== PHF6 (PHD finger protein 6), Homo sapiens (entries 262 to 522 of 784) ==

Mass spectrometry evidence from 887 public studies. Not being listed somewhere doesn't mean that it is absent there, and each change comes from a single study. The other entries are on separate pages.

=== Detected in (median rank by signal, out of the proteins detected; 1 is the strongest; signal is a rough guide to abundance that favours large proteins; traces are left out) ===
- ME-1 cells  no. 2200 of 5800 (1 study)
- KG-1a cells  no. 2200 of 6000 (1 study)
- CD8+ CAR-T cells  no. 2300 of 6400 (1 study)
- H460 cells  no. 2300 of 6500 (1 study)
- hTERT RPE-1 cells  no. 2500 of 7800 (2 studies)
- GAMG cells  no. 2400 of 7000 (2 studies, 2200 to 2600)
- MM.1S cells  no. 2200 of 5600 (8 studies, middle half 1700 to 3100)
- peripheral blood leukocytes  no. 1800 of 4100 (1 study)
- SKM-1 cells  no. 2200 of 6000 (1 study)
- HD-MB03 cells  no. 1900 of 4300 (2 studies, 1700 to 2100)
- HCT116 cells  no. 2200 of 5800 (27 studies, middle half 1600 to 2600)
- HL-60 cells  no. 2000 of 4800 (4 studies, 1000 to 3600)
- H1299 cells  no. 2500 of 7300 (3 studies, 2400 to 5100)
- OMM2.3 cells  no. 1700 of 3300 (1 study)
- iPSC-derived cardiac cells  no. 2400 of 6800 (1 study)
- astrocytes  no. 2200 of 5600 (1 study)
- frontal lobe  no. 1600 of 3000 (1 study)
- LNCaP cells  no. 2300 of 6100 (6 studies, 1500 to 3700)
- LGG275 astrocytoma cells  no. 2100 of 5300 (1 study)
- hCMEC/D3 cells  no. 2200 of 5500 (2 studies, 1900 to 2500)
- RH36 cells  no. 1900 of 4300 (1 study)
- H441 cells  no. 2600 of 7600 (3 studies, 1600 to 3200)
- OPM-2 cells  no. 2700 of 8100 (1 study)
- MV4-11 cells  no. 2400 of 6300 (6 studies, 2000 to 3100)
- HEL92.1.7 cells  no. 2300 of 5800 (1 study)
- ML-2 cells  no. 2300 of 5800 (1 study)
- astrocytes (Homo sapiens with Severe acute respiratory syndrome coronavirus 2)  no. 2200 of 5600 (1 study)
- KM12L4a cells  no. 2200 of 5600 (1 study)
- glioblastoma primary cells  no. 1700 of 3200 (1 study)
- choroid plexus organoids  no. 2400 of 6300 (1 study)
- MDA-MB-435 cells  no. 1300 of 2000 (1 study)
- OVCAR-8 cells  no. 2400 of 6300 (2 studies, 1800 to 3000)
- SW1990 cells  no. 2500 of 7000 (1 study)
- CFPAC-1 cells  no. 1400 of 2300 (1 study)
- U2OS cells  no. 2500 of 6700 (12 studies, middle half 2300 to 2800)
- dentate gyrus  no. 2100 of 4900 (1 study)
- OV231 cells  no. 2600 of 7200 (1 study)
- mammary epithelial and breast cancer cell lines  no. 2000 of 4300 (1 study)
- gastric cancer cell lines  no. 2600 of 7500 (1 study)
- KGN cells  no. 1900 of 4100 (1 study)
- NB4 cells  no. 2100 of 4900 (2 studies, 1900 to 2300)
- pericytes  no. 2400 of 6500 (1 study)
- AMO-1 cells  no. 1900 of 3900 (2 studies, 840 to 3000)
- thymus  no. 1700 of 3100 (1 study)
- SK-HEP-1 cells  no. 1800 of 3600 (1 study)
- CD4+ CAR-T cells  no. 2200 of 5100 (1 study)
- cardiac microtissues  no. 1600 of 2800 (1 study)
- PC-3 cells  no. 2300 of 5800 (8 studies, middle half 1900 to 2600)
- MUTZ-3 cells  no. 2000 of 4200 (1 study)
- MCF-7 cells  no. 2500 of 6500 (18 studies, middle half 2100 to 2900)
- AML cells  no. 2300 of 5800 (4 studies, 1500 to 2900)
- breast  no. 2300 of 5900 (1 study)
- Ewing sarcoma cells  no. 2600 of 7300 (1 study)
- LP-1 cells  no. 2800 of 8100 (1 study)
- U251 cells  no. 2500 of 6600 (2 studies, 1700 to 3300)
- colorectal adenoma  no. 2200 of 5200 (2 studies, 920 to 3500)
- SK-N-SH cells  no. 1800 of 3300 (1 study)
- iPSC-derived cardioids  no. 2100 of 4600 (1 study)
- SK-BR-3 cells  no. 2300 of 5700 (2 studies, 2100 to 2600)
- HFFF-TERT fibroblasts (Homo sapiens with Human betaherpesvirus 5)  no. 2600 of 7000 (2 studies, 2400 to 2800)
- LS1034 cells  no. 2700 of 7900 (1 study)
- SCC-25 cells  no. 1800 of 3300 (1 study)
- Caco-2 cells  no. 2400 of 5900 (2 studies, 2200 to 2600)
- DU145 cells  no. 2400 of 6200 (2 studies, 2200 to 2700)
- luminal progenitor cells  no. 2400 of 5800 (1 study)
- RCC4 cells  no. 2500 of 6300 (1 study)
- PSN1 cells  no. 2900 of 8900 (1 study)
- lung tumor  no. 2600 of 6800 (2 studies, 2300 to 2900)
- 22Rv1 cells  no. 2200 of 5100 (6 studies, 730 to 2500)
- SK-N-SH cells (Homo sapiens with Japanese encephalitis virus)  no. 1800 of 3200 (1 study)
- AsPC-1 cells  no. 2000 of 4000 (3 studies, 1200 to 2200)
- SCC13 cells  no. 2100 of 4400 (1 study)
- colorectal cancer organoids  no. 2500 of 6200 (3 studies, 1300 to 2600)
- OCI-AML5 cells  no. 2400 of 5900 (1 study)
- SQ20B cells  no. 1800 of 3200 (1 study)
- SK-N-SH cells (Homo sapiens with West Nile virus)  no. 1800 of 3200 (1 study)
- SUM159PT cells  no. 2400 of 5600 (4 studies, 2400 to 2700)
- PL-21 cells  no. 2400 of 5700 (1 study)
- SF188 cells  no. 1700 of 2800 (1 study)
- HSMM-C3 cells  no. 2100 of 4100 (1 study)
- WaGa cells (Homo sapiens with Merkel cell polyomavirus)  no. 2100 of 4200 (1 study)
- renal proximal tubular epithelial cells  no. 2800 of 7500 (1 study)
- HMy2.C1R cells  no. 2800 of 7700 (1 study)
- HFFF-TERT fibroblasts (Homo sapiens with Vaccinia virus)  no. 2700 of 6900 (2 studies, 2200 to 3200)
- MDA-MB-231 cells  no. 2300 of 4900 (26 studies, middle half 1700 to 2600)
- Panc 10.05 cells  no. 2400 of 5500 (1 study)
- Mono-Mac-6 cells  no. 2500 of 6000 (1 study)
- HFFF-TERT fibroblasts  no. 2700 of 6900 (2 studies, 2300 to 3100)
- spleen  no. 1900 of 3200 (1 study)
- naive T cells  no. 2400 of 5400 (1 study)
- iPSC-derived retinal pigment epithelium  no. 2900 of 7600 (1 study)
- trophectoderm-like cells  no. 3000 of 8600 (1 study)
- NCI-H292 cells  no. 2500 of 6000 (1 study)
- HPNE cells  no. 2300 of 4900 (1 study)
- THP-1 macrophages  no. 2500 of 5500 (6 studies, 2000 to 3700)
- cortical plate  no. 1700 of 2600 (1 study)
- keratinocytes  no. 2200 of 4200 (3 studies, 1700 to 2700)
- HFFF2 cells  no. 2700 of 6700 (1 study)
- A375 cells  no. 2600 of 6000 (13 studies, middle half 1900 to 2900)
- HLE-B3 cells  no. 2300 of 4600 (1 study)
- renal proximal tubular epithelial cells (Homo sapiens with BK polyomavirus)  no. 2900 of 7500 (1 study)
- ventricular zone  no. 1700 of 2600 (1 study)
- melanoma  no. 2900 of 7400 (2 studies, 1700 to 4100)
- lung  no. 3100 of 8800 (3 studies, 2900 to 3500)
- KYSE-270 cells  no. 3100 of 8300 (1 study)
- pericytes (Homo sapiens with Human immunodeficiency virus 1 with Severe acute respiratory syndrome coronavirus 2)  no. 2700 of 6500 (1 study)
- VL-17A cells  no. 2600 of 6100 (1 study)
- Ewing sarcoma xenograft tumors (Homo sapiens with Mus musculus)  no. 2500 of 5600 (1 study)
- fibroblasts (Homo sapiens with human cytomegalovirus)  no. 2700 of 6600 (1 study)
- Capan-2 cells  no. 2000 of 3700 (2 studies, 1400 to 2700)
- ARPE-19 cells  no. 2700 of 6600 (2 studies, 2700 to 2800)
- lymphoblastoid cells  no. 2000 of 3600 (2 studies, 1500 to 2600)
- DLD-1 cells  no. 2200 of 4200 (8 studies, middle half 1500 to 3000)
- JSQ-3 cells  no. 1900 of 3300 (1 study)
- pericytes (Homo sapiens with Severe acute respiratory syndrome coronavirus 2)  no. 2700 of 6500 (1 study)
- NCI-H1568 cells  no. 2900 of 7200 (1 study)
- N/TERT keratinocytes  no. 2300 of 4700 (1 study)
- skin tumor  no. 2700 of 6500 (1 study)
- AML blasts  no. 2400 of 5000 (1 study)
- MOLM-13 cells  no. 2600 of 5800 (3 studies, 2400 to 2800)
- EOL-1 cells  no. 2600 of 5900 (1 study)
- memory T cells  no. 2600 of 5500 (1 study)
- GP2d cells  no. 2700 of 6200 (1 study)
- midbrain organoids  no. 2700 of 6300 (1 study)
- LX-2 cells  no. 3000 of 7300 (2 studies, 2700 to 3200)
- NCI-H2030 cells  no. 2600 of 5600 (2 studies, 1800 to 3400)
- 92-1 cells  no. 1900 of 2900 (1 study)
- HUVEC  no. 3000 of 7500 (4 studies, 2900 to 3100)
- differentiated neural progenitor cells  no. 2700 of 5900 (1 study)
- OMM2.5 cells  no. 2000 of 3400 (1 study)
- PNT1A cells  no. 2600 of 5300 (1 study)
- HK-2 cells  no. 2400 of 4600 (2 studies, 2200 to 2500)
- patient-derived glioblastoma cells  no. 2200 of 4100 (1 study)
- fibroblasts  no. 3000 of 7300 (3 studies, 2700 to 4300)
- placenta barrier model  no. 3000 of 7000 (1 study)
- Caco-2 cells (Homo sapiens with Severe acute respiratory syndrome coronavirus 2)  no. 2500 of 5100 (4 studies, 2200 to 3300)
- HPAC cells  no. 2300 of 4300 (2 studies, 1500 to 3100)
- imBMEP-A cells  no. 2100 of 3500 (1 study)
- SK-MEL-239 cells  no. 2400 of 4700 (1 study)
- iPSC-derived microglia  no. 2900 of 6700 (2 studies, 2500 to 3300)
- nasal mucosa  no. 2300 of 4000 (1 study)
- A2780 cells  no. 2800 of 6100 (2 studies, 1700 to 4000)
- breast tumor  no. 2500 of 4600 (1 study)
- Huh7 cells (Homo sapiens with SARS coronavirus)  no. 2900 of 6500 (1 study)
- PeTa cells  no. 2200 of 3700 (1 study)
- HMEC-1 cells  no. 2100 of 3300 (1 study)
- Hs 578T cells  no. 2800 of 5800 (1 study)
- neuroepithelial stem cells  no. 2100 of 3200 (1 study)
- 1321N1 cells  no. 3800 of 11000 (1 study)
- ovarian tumor  no. 3100 of 7300 (3 studies, 3100 to 3300)
- valve interstitial cells  no. 3200 of 7600 (1 study)
- medulloblastoma  no. 3200 of 7700 (2 studies, 2900 to 3500)
- ERα-CALUX cells  no. 2500 of 4700 (1 study)
- OCI-AML3 cells  no. 2600 of 5100 (2 studies, 2500 to 2800)
- vertebra bone marrow  no. 2700 of 5400 (1 study)
- MM6 cells  no. 2900 of 5900 (1 study)
- DKFZ-BT40 cells  no. 2800 of 5600 (1 study)
- SeAx cells  no. 2200 of 3500 (1 study)
- OE19 cells  no. 2100 of 3200 (1 study)
- bone marrow mesenchymal stem cells  no. 3200 of 7100 (1 study)
- A549-ACE2 cells (Homo sapiens with Severe acute respiratory syndrome-related coronavirus)  no. 2900 of 5700 (1 study)
- MKL-1 cells (Homo sapiens with Merkel cell polyomavirus)  no. 2400 of 3900 (1 study)
- THP-1 macrophages (Homo sapiens with Vaccinia virus)  no. 3200 of 7200 (1 study)
- CD4+CCR6+ T cells  no. 2700 of 5000 (1 study)
- cardiac organoids  no. 2700 of 5100 (2 studies, 2400 to 3000)
- aortic endothelial cells  no. 3000 of 6100 (2 studies, 2400 to 3600)
- exocrine pancreas parenchyma  no. 2900 of 5900 (1 study)
- T47D cells  no. 2900 of 5700 (4 studies, 2100 to 3400)
- QH cells  no. 2300 of 3500 (1 study)
- pancreatic stroma  no. 2800 of 5300 (1 study)
- HFFF-TERT fibroblasts (Homo sapiens with human cytomegalovirus)  no. 2900 of 5800 (1 study)
- A549-ACE2 cells  no. 2900 of 5700 (3 studies, 1100 to 3000)
- iPSC-derived astrocytes  no. 3200 of 6900 (3 studies, 2400 to 3500)
- NCI-H1650 cells  no. 2200 of 3300 (1 study)
- liver  no. 3200 of 7000 (2 studies, 2800 to 3600)
- A549 cells (Homo sapiens with Influenza B virus)  no. 2800 of 5300 (1 study)
- cerebellum  no. 2400 of 3900 (1 study)
- adrenal gland  no. 3100 of 6300 (1 study)
- BT-474 cells  no. 3400 of 7700 (2 studies)
- vertebra  no. 2900 of 5700 (1 study)
- KM12 cells  no. 2900 of 5500 (2 studies, 2300 to 3400)
- brain endothelial cells  no. 3600 of 8500 (1 study)
- head and neck squamous cell carcinoma tumor  no. 3800 of 9200 (1 study)
- A549-ACE2 cells (Homo sapiens with Severe acute respiratory syndrome coronavirus 2)  no. 3000 of 5700 (3 studies, 1000 to 3000)
- medulloblastoma tumor  no. 3600 of 8300 (1 study)
- pancreatic tumor  no. 3600 of 8200 (2 studies, 2400 to 4800)
- U-87 MG cells  no. 3500 of 7900 (2 studies, 3400 to 3600)
- H4 neuroglioma cells  no. 2300 of 3500 (1 study)
- pancreatic cancer cells  no. 3300 of 7000 (2 studies, 2400 to 4200)
- MEL202 R625G-DEG cells  no. 3500 of 7900 (1 study)
- umbilical vein endothelial cells  no. 3100 of 5900 (3 studies, 2800 to 3100)
- osteoblasts  no. 3400 of 7100 (1 study)
- granulosa cells  no. 2700 of 4600 (3 studies, 1800 to 3100)
- foreskin fibroblasts  no. 3400 of 7200 (1 study)
- RPTEC/TERT1 cells  no. 2500 of 4000 (1 study)
- hESC-derived organoids  no. 3400 of 7200 (1 study)
- cardiac endothelial cells  no. 3700 of 8400 (1 study)
- proximal tubular epithelial cells  no. 3200 of 6400 (1 study)
- lung endothelial cells  no. 3800 of 8500 (1 study)
- RPE1 cells  no. 2900 of 5100 (2 studies, 2800 to 3000)
- dermal fibroblasts  no. 3100 of 5900 (3 studies, 2700 to 3900)
- endometrium  no. 2600 of 4000 (1 study)
- monocyte-derived macrophages  no. 3200 of 6200 (2 studies, 3000 to 3500)
- MDA-MB-415 cells  no. 2600 of 4000 (1 study)
- 2-cell embryo  no. 3200 of 6100 (1 study)
- MelJuSo cells  no. 2900 of 5000 (2 studies, 1900 to 4000)
- HepG2 cells  no. 3500 of 7200 (15 studies, middle half 2700 to 3800)
- BeWo b30 cells  no. 2600 of 4000 (1 study)
- CuFi-5 cells  no. 2500 of 3700 (1 study)
- TEX cells  no. 3400 of 6800 (1 study)
- urothelial tumoroids  no. 2600 of 3800 (1 study)
- pelvis  no. 3100 of 5400 (1 study)
- 451Lu cells  no. 2700 of 4000 (1 study)
- BJ-5ta cells  no. 3400 of 6400 (1 study)
- kidney tubular epithelial cells  no. 4100 of 9200 (1 study)
- endothelial colony forming cells  no. 3900 of 8300 (1 study)
- soleus muscle  no. 3300 of 5800 (1 study)
- tumor  no. 3400 of 6200 (1 study)
- colon goblet cells  no. 3600 of 6800 (1 study)
- cultured breast cell line  no. 3600 of 6900 (1 study)
- kidney endothelial cells  no. 4000 of 8500 (1 study)
- pancreatic stellate cells  no. 2800 of 4200 (1 study)
- brain microvascular endothelial cells  no. 3100 of 5100 (4 studies, 2000 to 3300)
- pelvis bone marrow  no. 3300 of 5500 (1 study)
- peripheral blood mononuclear cells  no. 3500 of 6100 (2 studies, 3100 to 3800)
- retinal pigment epithelium  no. 3800 of 7100 (1 study)
- pleura  no. 3300 of 5500 (1 study)
- DKFZ-BT66 cells  no. 3400 of 5700 (1 study)
- lung microvascular endothelial cells  no. 3000 of 4600 (1 study)
- SW1463 cells  no. 4100 of 8600 (1 study)
- pancreatic islets  no. 3700 of 6900 (1 study)
- dermal microvascular endothelial cells  no. 3700 of 6700 (2 studies, 3000 to 4300)
- tumor pericytes  no. 3300 of 5600 (1 study)
- A375R cells  no. 3400 of 5600 (1 study)
- exocrine pancreas  no. 3700 of 6700 (1 study)
- skull  no. 3300 of 5100 (1 study)
- HFF-1 cells  no. 3400 of 5400 (3 studies, 1100 to 3500)
- A1847 cells  no. 3000 of 4400 (1 study)
- esophagus  no. 3600 of 6000 (1 study)
- blood outgrowth endothelial cells  no. 4200 of 8300 (1 study)
- cancer-associated fibroblasts  no. 3800 of 6700 (2 studies, 3200 to 4300)
- liver endothelial cells  no. 4300 of 8400 (1 study)
- thoracic aorta  no. 3800 of 6800 (1 study)
- SaOS-2 cells  no. 3900 of 7000 (1 study)
- D283 Med cells  no. 4600 of 9600 (1 study)
- liver spheroids  no. 3600 of 5900 (1 study)
- SCaBER cells  no. 3500 of 5400 (1 study)
- cholangiocytes  no. 4100 of 7500 (1 study)
- synovial membrane  no. 4100 of 7000 (1 study)
- transplanted colon organoids  no. 4000 of 6700 (1 study)
- pancreatic neuroendocrine neoplasm  no. 4100 of 7000 (1 study)
- microglia  no. 4200 of 7200 (1 study)
- SU.86.86 cells  no. 4400 of 7900 (1 study)
- H4 cells  no. 3600 of 5100 (1 study)
- colon cancer cells  no. 3900 of 6100 (1 study)
- fibroblasts (Homo sapiens with Murine respirovirus)  no. 4300 of 7300 (1 study)
- craniopharyngioma  no. 3700 of 5300 (1 study)
- liver metastasis  no. 4200 of 7000 (1 study)
- iPSC-derived macrophages  no. 4400 of 7200 (2 studies, 3500 to 5300)
- liver sinusoidal endothelial cells  no. 4300 of 6800 (1 study)
- induced hepatocytes  no. 4000 of 5900 (1 study)